Title: NID1 – Uncharacterized protein in Cavia porcellus

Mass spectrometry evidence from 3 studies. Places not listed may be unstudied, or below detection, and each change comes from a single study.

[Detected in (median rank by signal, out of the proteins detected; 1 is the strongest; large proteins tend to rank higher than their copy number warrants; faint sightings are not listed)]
  cochlea; no. 170 of 1300 (1 study)
  choroid; no. 700 of 6700 (1 study)
  sclera; no. 670 of 6100 (1 study)

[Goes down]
  aortic constriction plus isoproterenol heart failure vs sham control — left ventricle free wall of guinea pig hearts — 1.3× (n=4)